# MLH3 – DNA mismatch repair protein Mlh3, Homo sapiens

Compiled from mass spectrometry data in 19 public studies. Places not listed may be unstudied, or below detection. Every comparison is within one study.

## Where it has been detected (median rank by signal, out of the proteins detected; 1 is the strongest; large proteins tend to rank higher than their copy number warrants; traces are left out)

* skeletal muscle fibers  no. 210 of 1800 (3 studies, 130 to 520)
* hCMEC/D3 cells  no. 1800 of 5500 (2 studies, 1000 to 2700)
* myoblasts  no. 2000 of 3400 (1 study)
* LP-1 cells  no. 4300 of 8100 (1 study)
* OPM-2 cells  no. 5100 of 8100 (1 study)
* iPSC-derived macrophages  no. 6300 of 9100 (1 study)

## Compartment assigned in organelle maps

* nucleosol  HCC827 cells, MCF7 cells, NCI-H322 cells
* nucleus  NCI-H1975 cells, NCI-H2009 cells

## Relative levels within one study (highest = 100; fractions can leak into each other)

* NALM-16 cells 100, Kasumi-2 cells 90, PF-382 cells 84, TANOUE cells 83, down to A3 cells 12

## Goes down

* FACS-sorted erythroid cells from in vitro differentiation of human CD34+ hematopoietic stem and progenitor cells | polychromatophilic stage vs late basophilic stage | 1.6-fold (n=4)
* H9 human embryonic stem cells differentiating into induced neurons by NGN2 induction | day 4 vs day 0 of neuronal differentiation | 1.4-fold (n=2)
* H9 human embryonic stem cells differentiating into induced neurons by NGN2 induction | day 8 vs day 0 of neuronal differentiation | 1.4-fold (n=2)
* H9 human embryonic stem cells differentiating into induced neurons by NGN2 induction | day 10 vs day 0 of neuronal differentiation | 1.3-fold (n=2)
* human PaTu-8988T pancreatic cancer cells | 5 uM brequinar (24 h) vs DMSO | 1.4-fold (n=3)
* human SEM B-cell acute lymphoblastic leukemia cells carrying an auxin-inducible degron on CTCF | CTCF degradation by IAA (48 h) vs untreated | 1.4-fold (n=3)
* human naive pluripotent stem cells differentiated in 2D culture toward trophectoderm | 2% DMSO vs N2B27 medium without DMSO | 1.6-fold

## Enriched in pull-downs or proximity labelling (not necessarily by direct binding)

* GFP-Trap pull-downs from nuclear-enriched extracts of human HEK293 Flp-In T-REx cells | eGFP-FAN1 pull-down vs parental cells without GFP-FAN1 | quantified only in eGFP-FAN1 bait (n=4)

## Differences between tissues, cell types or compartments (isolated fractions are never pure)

* Homo sapiens | cultured fibroblasts vs cultured keratinocytes | 2.5-fold higher (n=5)

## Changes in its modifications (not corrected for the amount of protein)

* S746 phosphorylation (Q9UHC1): human DLD-1 cells | 10% serum (10 min) vs untreated | 13-fold higher (n=4)
* S753 phosphorylation (Q9UHC1): human BT-474 cells | 10% serum (10 min) vs untreated | 13-fold lower (n=4)